== Uncharacterized protein YebG (yebG), Bacillus subtilis ==

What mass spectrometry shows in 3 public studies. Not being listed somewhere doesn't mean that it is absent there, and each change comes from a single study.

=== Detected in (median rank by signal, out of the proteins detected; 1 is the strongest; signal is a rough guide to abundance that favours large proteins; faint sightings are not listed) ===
- cultured cells [#930 of 2000 (2 studies, 760 to 1100)]

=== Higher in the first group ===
- 3% ethanol (60 min) vs untreated, in stressosome deletion strain, in Bacillus subtilis PY79 cells with clean deletion of rsbRA-rsbS and all other stressosome components: 1.5-fold (n=3)
- transition phase vs late exponential phase, (p)ppGpp0 mutant, in Bacillus subtilis 168 cells grown in LB: quantified only in ppGpp0 transition (n=4)